**SLC5A6 – Solute carrier family 5 member 6 in Canis lupus**

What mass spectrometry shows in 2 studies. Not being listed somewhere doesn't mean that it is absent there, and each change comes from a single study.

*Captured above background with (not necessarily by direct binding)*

anti-GFP pull-downs from MDCK-C7 cells expressing tagged human claudins or GFP | claudin 10b pull-down vs GFP alone | 5.7× (n=4)
anti-GFP pull-downs from MDCK-C7 cells expressing tagged human claudins or GFP | claudin 18.2 pull-down vs GFP alone | quantified only in Claudin 18.2 (n=4)
streptavidin pull-downs of APEX2 proximity-labelled proteins from MDCK-II cells | Pals1-APEX2-EGFP with H2O2 (0 min) vs no-peroxide control | quantified only in Pals1 0 min (n=3)